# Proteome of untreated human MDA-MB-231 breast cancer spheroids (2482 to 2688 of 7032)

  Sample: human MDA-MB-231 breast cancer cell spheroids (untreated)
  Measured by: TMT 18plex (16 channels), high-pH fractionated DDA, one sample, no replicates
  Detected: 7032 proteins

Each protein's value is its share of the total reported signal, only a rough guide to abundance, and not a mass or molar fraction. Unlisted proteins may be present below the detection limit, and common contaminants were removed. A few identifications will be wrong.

ACBD5 (Acyl-CoA-binding domain-containing protein 5) [Q5T8D3]: 66 ppm; ZC3H13 (Zinc finger CCCH domain-containing protein 13) [Q5T200]: 66 ppm; TP53I3 (Quinone oxidoreductase PIG3) [Q53FA7]: 66 ppm; NAPG (Gamma-soluble NSF attachment protein) [Q99747]: 66 ppm; RABL6 (Rab-like protein 6) [Q3YEC7]: 66 ppm; LUC7L (Putative RNA-binding protein Luc7-like 1) [Q9NQ29]: 66 ppm; ZNF326 (DBIRD complex subunit ZNF326) [Q5BKZ1]: 66 ppm; LSM14B (Protein LSM14 homolog B) [Q9BX40]: 66 ppm; XRCC1 (DNA repair protein XRCC1) [P18887]: 66 ppm; HELLS (Lymphoid-specific helicase) [Q9NRZ9]: 65 ppm; RBM27 (RNA-binding protein 27) [Q9P2N5]: 65 ppm; BDH1 (D-beta-hydroxybutyrate dehydrogenase, mitochondrial) [Q02338]: 65 ppm; PARD6B (Partitioning defective 6 homolog beta) [Q9BYG5]: 65 ppm; PSPH (Phosphoserine phosphatase) [P78330]: 65 ppm; STAT2 (Signal transducer and activator of transcription 2) [P52630]: 65 ppm; CASKIN2 (Caskin-2) [Q8WXE0]: 65 ppm; HELZ2 (3'-5' exoribonuclease HELZ2) [Q9BYK8]: 65 ppm; PAPOLA (Poly(A) polymerase alpha) [P51003]: 65 ppm; MCRIP1 (Mapk-regulated corepressor-interacting protein 1) [C9JLW8]: 65 ppm; BRD4 (Bromodomain-containing protein 4) [O60885]: 65 ppm; NDUFA7 (NADH dehydrogenase [ubiquinone] 1 alpha subcomplex subunit 7) [O95182]: 65 ppm; NOVA2 (RNA-binding protein Nova-2) [Q9UNW9]: 65 ppm; RUSF1 (RUS family member 1) [Q96GQ5]: 65 ppm; AAMP (Angio-associated migratory cell protein) [Q13685]: 65 ppm; TCIRG1 (V-type proton ATPase 116 kDa subunit a 3) [Q13488]: 65 ppm; MAD2L1 (Mitotic spindle assembly checkpoint protein MAD2A) [Q13257]: 65 ppm; SEC24A (Protein transport protein Sec24A) [O95486]: 65 ppm; VPS33A (Vacuolar protein sorting-associated protein 33A) [Q96AX1]: 65 ppm; NELFA (Negative elongation factor A) [Q9H3P2]: 65 ppm.
EED (Polycomb protein EED) [O75530]: 65 ppm; FTO (Alpha-ketoglutarate-dependent dioxygenase FTO) [Q9C0B1]: 65 ppm; DLG5 (Disks large homolog 5) [Q8TDM6]: 65 ppm; VPS52 (Vacuolar protein sorting-associated protein 52 homolog) [Q8N1B4]: 65 ppm; COASY (Bifunctional coenzyme A synthase) [Q13057]: 65 ppm; BNIP3 (BCL2/adenovirus E1B 19 kDa protein-interacting protein 3) [Q12983]: 64 ppm; SCAMP1 (Secretory carrier-associated membrane protein 1) [O15126]: 64 ppm; CTSC (Dipeptidyl peptidase 1) [P53634]: 64 ppm; RBPJ (Recombining binding protein suppressor of hairless) [Q06330]: 64 ppm; L2HGDH (L-2-hydroxyglutarate dehydrogenase, mitochondrial) [Q9H9P8]: 64 ppm; FMNL2 (Formin-like protein 2) [Q96PY5]: 64 ppm; MTX2 (Metaxin-2) [O75431]: 64 ppm; MAP2K4 (Dual specificity mitogen-activated protein kinase kinase 4) [P45985]: 64 ppm; PTPRF (Receptor-type tyrosine-protein phosphatase F) [P10586]: 64 ppm; PRPS2 (Ribose-phosphate pyrophosphokinase 2) [P11908]: 64 ppm; PPIP5K2 (Inositol hexakisphosphate and diphosphoinositol-pentakisphosphate kinase 2) [O43314]: 64 ppm; CHMP6 (Charged multivesicular body protein 6) [Q96FZ7]: 64 ppm; DHRS7B (Dehydrogenase/reductase SDR family member 7B) [Q6IAN0]: 64 ppm; UBR2 (E3 ubiquitin-protein ligase UBR2) [Q8IWV8]: 64 ppm; MRPS35 (Small ribosomal subunit protein mS35) [P82673]: 64 ppm; UBE2R2 (Ubiquitin-conjugating enzyme E2 R2) [Q712K3]: 64 ppm; TUBA4A (Tubulin alpha-4A chain) [P68366]: 64 ppm; PPP1R9B (Neurabin-2) [Q96SB3]: 64 ppm; GM2A (Ganglioside GM2 activator) [P17900]: 64 ppm; WFS1 (Wolframin) [O76024]: 64 ppm; EIF2B3 (Translation initiation factor eIF2B subunit gamma) [Q9NR50]: 64 ppm; UQCRH (Cytochrome b-c1 complex subunit 6, mitochondrial) [P07919]: 64 ppm; NUP37 (Nucleoporin Nup37) [Q8NFH4]: 64 ppm; TBXAS1 (Thromboxane-A synthase) [P24557]: 63 ppm.
TRAPPC8 (Trafficking protein particle complex subunit 8) [Q9Y2L5]: 63 ppm; SNAP29 (Synaptosomal-associated protein 29) [O95721]: 63 ppm; OXR1 (Oxidation resistance protein 1) [Q8N573]: 63 ppm; ENY2 (Transcription and mRNA export factor ENY2) [Q9NPA8]: 63 ppm; GLTP (Glycolipid transfer protein) [Q9NZD2]: 63 ppm; DPP7 (Dipeptidyl peptidase 2) [Q9UHL4]: 63 ppm; CDC42EP4 (Cdc42 effector protein 4) [Q9H3Q1]: 63 ppm; FAU (Ubiquitin-like FUBI-ribosomal protein eS30 fusion protein) [P62861]: 63 ppm; MCCC1 (Methylcrotonoyl-CoA carboxylase subunit alpha, mitochondrial) [Q96RQ3]: 63 ppm; TMED1 (Transmembrane emp24 domain-containing protein 1) [Q13445]: 63 ppm; RRM2 (Ribonucleoside-diphosphate reductase subunit M2) [P31350]: 63 ppm; MAIP1 (m-AAA protease-interacting protein 1, mitochondrial) [Q8WWC4]: 63 ppm; THUMPD3 (tRNA (guanine(6)-N(2))-methyltransferase THUMP3) [Q9BV44]: 63 ppm; PGK2 (Phosphoglycerate kinase 2) [P07205]: 63 ppm; NOP16 (Nucleolar protein 16) [Q9Y3C1]: 63 ppm; TFEB (Transcription factor EB) [P19484]: 63 ppm; IKBKB (Inhibitor of nuclear factor kappa-B kinase subunit beta) [O14920]: 63 ppm; ELP2 (Elongator complex protein 2) [Q6IA86]: 63 ppm; ITPRID2 (Protein ITPRID2) [P28290]: 63 ppm; SNX8 (Sorting nexin-8) [Q9Y5X2]: 63 ppm; ATL1 (Atlastin-1) [Q8WXF7]: 63 ppm; CBX1 (Chromobox protein homolog 1) [P83916]: 63 ppm; THOC5 (THO complex subunit 5) [Q13769]: 63 ppm; MYO1D (Unconventional myosin-Id) [O94832]: 63 ppm; IDI1 (Isopentenyl-diphosphate Delta-isomerase 1) [Q13907]: 63 ppm; UBXN1 (UBX domain-containing protein 1) [Q04323]: 63 ppm; CIT (Citron Rho-interacting kinase) [O14578]: 63 ppm; ACSF3 (Malonate--CoA ligase ACSF3, mitochondrial) [Q4G176]: 63 ppm; VPS33B (Vacuolar protein sorting-associated protein 33B) [Q9H267]: 63 ppm.
NDUFAF4 (NADH dehydrogenase [ubiquinone] 1 alpha subcomplex assembly factor 4) [Q9P032]: 63 ppm; EHHADH (Peroxisomal bifunctional enzyme) [Q08426]: 63 ppm; PHF6 (PHD finger protein 6) [Q8IWS0]: 62 ppm; CKB (Creatine kinase B-type) [P12277]: 62 ppm; ANAPC1 (Anaphase-promoting complex subunit 1) [Q9H1A4]: 62 ppm; TRPS1 (Zinc finger transcription factor Trps1) [Q9UHF7]: 62 ppm; SLC1A5 (Neutral amino acid transporter B(0)) [Q15758]: 62 ppm; LPP (Lipoma-preferred partner) [Q93052]: 62 ppm; ARHGAP18 (Rho GTPase-activating protein 18) [Q8N392]: 62 ppm; TKFC (Triokinase/FMN cyclase) [Q3LXA3]: 62 ppm; SORCS2 (VPS10 domain-containing receptor SorCS2) [Q96PQ0]: 62 ppm; NIPSNAP2 (Protein NipSnap homolog 2) [O75323]: 62 ppm; RABGAP1L (Rab GTPase-activating protein 1-like, isoform 10) [B7ZAP0]: 62 ppm; CYBRD1 (Plasma membrane ascorbate-dependent reductase CYBRD1) [Q53TN4]: 62 ppm; DENND4C (DENN domain-containing protein 4C) [Q5VZ89]: 62 ppm; CTCF (Transcriptional repressor CTCF) [P49711]: 62 ppm; MED20 (Mediator of RNA polymerase II transcription subunit 20) [Q9H944]: 62 ppm; TRA2A (Transformer-2 protein homolog alpha) [Q13595]: 62 ppm; KIF13A (Kinesin-like protein KIF13A) [Q9H1H9]: 62 ppm; OSBPL2 (Oxysterol-binding protein-related protein 2) [Q9H1P3]: 62 ppm; ARMC9 (LisH domain-containing protein ARMC9) [Q7Z3E5]: 62 ppm; METTL3 (N(6)-adenosine-methyltransferase catalytic subunit METTL3) [Q86U44]: 62 ppm; ENOPH1 (Enolase-phosphatase E1) [Q9UHY7]: 62 ppm; DDX20 (Probable ATP-dependent RNA helicase DDX20) [Q9UHI6]: 62 ppm; CTSL (Procathepsin L) [P07711]: 61 ppm; PPP6R1 (Serine/threonine-protein phosphatase 6 regulatory subunit 1) [Q9UPN7]: 61 ppm; COPE (Coatomer subunit epsilon) [O14579]: 61 ppm; ITPA (Inosine triphosphate pyrophosphatase) [Q9BY32]: 61 ppm; MRPL12 (Large ribosomal subunit protein bL12m) [P52815]: 61 ppm.
NUMB (Protein numb homolog) [P49757]: 61 ppm; MCU (Calcium uniporter protein, mitochondrial) [Q8NE86]: 61 ppm; NFS1 (Cysteine desulfurase) [Q9Y697]: 61 ppm; DCPS (m7GpppX diphosphatase) [Q96C86]: 61 ppm; AHR (Aryl hydrocarbon receptor) [P35869]: 61 ppm; COG1 (Conserved oligomeric Golgi complex subunit 1) [Q8WTW3]: 61 ppm; GOLGA1 (Golgin subfamily A member 1) [Q92805]: 61 ppm; TRIM21 (E3 ubiquitin-protein ligase TRIM21) [P19474]: 61 ppm; ARHGEF12 (Rho guanine nucleotide exchange factor 12) [Q9NZN5]: 61 ppm; UTP20 (Small subunit processome component 20 homolog) [O75691]: 61 ppm; MACROH2A2 (Core histone macro-H2A.2) [Q9P0M6]: 61 ppm; PBK (Lymphokine-activated killer T-cell-originated protein kinase) [Q96KB5]: 61 ppm; QRICH1 (Transcriptional regulator QRICH1) [Q2TAL8]: 61 ppm; DVL2 (Segment polarity protein dishevelled homolog DVL-2) [O14641]: 61 ppm; MLH1 (DNA mismatch repair protein Mlh1) [P40692]: 61 ppm; SPINT2 (Kunitz-type protease inhibitor 2) [O43291]: 61 ppm; NUP50 (Nuclear pore complex protein Nup50) [Q9UKX7]: 61 ppm; TELO2 (Telomere length regulation protein TEL2 homolog) [Q9Y4R8]: 61 ppm; SEC11A (Signal peptidase complex catalytic subunit SEC11A) [P67812]: 60 ppm; ACBD3 (Golgi resident protein GCP60) [Q9H3P7]: 60 ppm; DOP1B (Protein DOP1B) [Q9Y3R5]: 60 ppm; WDR18 (WD repeat-containing protein 18) [Q9BV38]: 60 ppm; BPHL (Serine hydrolase BPHL) [Q86WA6]: 60 ppm; RBM28 (RNA-binding protein 28) [Q9NW13]: 60 ppm; TSPO (Translocator protein) [P30536]: 60 ppm; QKI (KH domain-containing RNA-binding protein QKI) [Q96PU8]: 60 ppm; TOLLIP (Toll-interacting protein) [Q9H0E2]: 60 ppm; KIF1B (Kinesin-like protein KIF1B) [O60333]: 60 ppm; UTP14A (U3 small nucleolar RNA-associated protein 14 homolog A) [Q9BVJ6]: 60 ppm.
EDC3 (Enhancer of mRNA-decapping protein 3) [Q96F86]: 60 ppm; PPP2R5E (Serine/threonine-protein phosphatase 2A 56 kDa regulatory subunit epsilon isoform) [Q16537]: 60 ppm; GGCX (Vitamin K-dependent gamma-carboxylase) [P38435]: 60 ppm; ASH2L (Set1/Ash2 histone methyltransferase complex subunit ASH2) [Q9UBL3]: 60 ppm; TRIP13 (Pachytene checkpoint protein 2 homolog) [Q15645]: 60 ppm; COPS7A (COP9 signalosome complex subunit 7a) [Q9UBW8]: 60 ppm; MFSD10 (Major facilitator superfamily domain-containing protein 10) [Q14728]: 60 ppm; TRIM47 (E3 ubiquitin-protein ligase TRIM47) [Q96LD4]: 60 ppm; LOXL2 (Lysyl oxidase homolog 2) [Q9Y4K0]: 60 ppm; NDUFS8 (NADH dehydrogenase [ubiquinone] iron-sulfur protein 8, mitochondrial) [O00217]: 60 ppm; MTCL2 (Microtubule cross-linking factor 2) [O94964]: 60 ppm; RCOR1 (REST corepressor 1) [Q9UKL0]: 60 ppm; DUSP12 (Dual specificity protein phosphatase 12) [Q9UNI6]: 60 ppm; STK3 (Serine/threonine-protein kinase 3) [Q13188]: 60 ppm; STEAP3 (Metalloreductase STEAP3) [Q658P3]: 60 ppm; SCYL2 (SCY1-like protein 2) [Q6P3W7]: 60 ppm; AARS2 (Alanine--tRNA ligase, mitochondrial) [Q5JTZ9]: 60 ppm; CRLF3 (Cytokine receptor-like factor 3) [Q8IUI8]: 60 ppm; PCCA (Propionyl-CoA carboxylase alpha chain, mitochondrial) [P05165]: 59 ppm; CHD3 (Chromodomain-helicase-DNA-binding protein 3) [Q12873]: 59 ppm; MTIF2 (Translation initiation factor IF-2, mitochondrial) [P46199]: 59 ppm; SCCPDH (Saccharopine dehydrogenase-like oxidoreductase) [Q8NBX0]: 59 ppm; CRIP2 (Cysteine-rich protein 2) [P52943]: 59 ppm; PURA (Transcriptional activator protein Pur-alpha) [Q00577]: 59 ppm; PPHLN1 (Periphilin-1) [Q8NEY8]: 59 ppm; TIMMDC1 (Complex I assembly factor TIMMDC1, mitochondrial) [Q9NPL8]: 59 ppm; VPS28 (Vacuolar protein sorting-associated protein 28 homolog) [Q9UK41]: 59 ppm; OARD1 (ADP-ribose glycohydrolase OARD1) [Q9Y530]: 59 ppm; OCRL (Inositol polyphosphate 5-phosphatase OCRL) [Q01968]: 59 ppm.
COX6B1 (Cytochrome c oxidase subunit 6B1) [P14854]: 59 ppm; CHTOP (Chromatin target of PRMT1 protein) [Q9Y3Y2]: 59 ppm; DOCK11 (Dedicator of cytokinesis protein 11) [Q5JSL3]: 59 ppm; UTP3 (Something about silencing protein 10) [Q9NQZ2]: 59 ppm; SOAT1 (Sterol O-acyltransferase 1) [P35610]: 59 ppm; GUK1 (Guanylate kinase) [Q16774]: 59 ppm; RDH11 (Retinol dehydrogenase 11) [Q8TC12]: 59 ppm; HAGH (Hydroxyacylglutathione hydrolase, mitochondrial) [Q16775]: 59 ppm; BDH2 (Dehydrogenase/reductase SDR family member 6) [Q9BUT1]: 58 ppm; MOSPD2 (Motile sperm domain-containing protein 2) [Q8NHP6]: 58 ppm; CBX8 (Chromobox protein homolog 8) [Q9HC52]: 58 ppm; GGA2 (ADP-ribosylation factor-binding protein GGA2) [Q9UJY4]: 58 ppm; AGK (Acylglycerol kinase, mitochondrial) [Q53H12]: 58 ppm; HSPBP1 (Hsp70-binding protein 1) [Q9NZL4]: 58 ppm; COG6 (Conserved oligomeric Golgi complex subunit 6) [Q9Y2V7]: 58 ppm; DHX36 (ATP-dependent DNA/RNA helicase DHX36) [Q9H2U1]: 58 ppm; SHMT1 (Serine hydroxymethyltransferase, cytosolic) [P34896]: 58 ppm; DHFR (Dihydrofolate reductase) [P00374]: 58 ppm; WTAP (Pre-mRNA-splicing regulator WTAP) [Q15007]: 58 ppm; NRAS (GTPase NRas) [P01111]: 58 ppm; CC2D1B (Coiled-coil and C2 domain-containing protein 1B) [Q5T0F9]: 58 ppm; CDKN2AIP (CDKN2A-interacting protein) [Q9NXV6]: 58 ppm; BOD1L1 (Biorientation of chromosomes in cell division protein 1-like 1) [Q8NFC6]: 58 ppm; EMC7 (Endoplasmic reticulum membrane protein complex subunit 7) [Q9NPA0]: 58 ppm; LAMTOR3 (Ragulator complex protein LAMTOR3) [Q9UHA4]: 58 ppm; CDYL (Chromodomain Y-like protein) [Q9Y232]: 58 ppm; LMAN2L (VIP36-like protein) [Q9H0V9]: 58 ppm; TMEM30A (Cell cycle control protein 50A) [Q9NV96]: 58 ppm; DHX38 (Pre-mRNA-splicing factor ATP-dependent RNA helicase PRP16) [Q92620]: 58 ppm.
TUBGCP3 (Gamma-tubulin complex component 3) [Q96CW5]: 58 ppm; YAP1 (Transcriptional coactivator YAP1) [P46937]: 58 ppm; POLR1D (DNA-directed RNA polymerases I and III subunit RPAC2) [P0DPB6]: 58 ppm; AGFG1 (Arf-GAP domain and FG repeat-containing protein 1) [P52594]: 57 ppm.